**Neurospora crassa npc-1, Nascent polypeptide-associated complex subunit alpha [Q7SI17]**

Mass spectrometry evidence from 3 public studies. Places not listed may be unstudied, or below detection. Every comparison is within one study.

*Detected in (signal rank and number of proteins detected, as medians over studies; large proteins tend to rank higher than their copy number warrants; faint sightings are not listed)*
* cultured cells; rank 560 of 3200 (2 studies, 500 to 620)
* conidia; rank 1100 of 3600 (1 study)
* mycelium; rank 1800 of 3600 (1 study)